Srek1 Splicing regulatory glutamine/lysine-rich protein 1 in Rattus norvegicus [A0A8I6A4G5]

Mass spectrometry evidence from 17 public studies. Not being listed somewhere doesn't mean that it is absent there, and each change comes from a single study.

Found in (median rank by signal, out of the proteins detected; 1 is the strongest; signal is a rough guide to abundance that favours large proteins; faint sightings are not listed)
- R28 cells | no. 1400 of 4200 (1 study)
- bone marrow mesenchymal stromal cells | no. 2200 of 7300 (1 study)
- INS-1E cells | no. 2800 of 10000 (1 study)
- INS-1 cells | no. 2100 of 5000 (1 study)
- atrial cardiomyocytes | no. 2200 of 4400 (1 study)
- astrocytes | no. 2100 of 3700 (1 study)
- neurointermediate lobe of pituitary | no. 3100 of 7400 (2 studies, 3000 to 3200)
- thymus | no. 2200 of 3800 (1 study)
- NR8383 cells | no. 3000 of 6000 (1 study)
- cardiomyocytes | no. 3000 of 5500 (1 study)
- PC12 cells | no. 2400 of 3600 (1 study)
- prostate | no. 2600 of 3900 (1 study)
- cultured neuronal cells | no. 3400 of 6300 (1 study)
- testis | no. 3700 of 5600 (1 study)
- hippocampus | no. 4900 of 8500 (2 studies, 4400 to 5400)

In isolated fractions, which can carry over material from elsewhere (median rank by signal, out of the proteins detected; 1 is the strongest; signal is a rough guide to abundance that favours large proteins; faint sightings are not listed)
- INS-1E cells, nucleus | no. 950 of 9300 (1 study)
- INS-1E cells, membranes | no. 1800 of 9300 (1 study)

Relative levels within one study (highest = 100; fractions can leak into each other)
- fractions of INS-1E cells: nucleus 100, membranes 29, whole 17, cytoplasm 1

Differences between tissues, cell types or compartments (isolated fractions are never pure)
- cytoplasm vs total lysate [Rattus norvegicus INS-1E cells]: 18× lower (n=3)
- nucleus vs total lysate [Rattus norvegicus INS-1E cells]: 5.5× higher (n=3)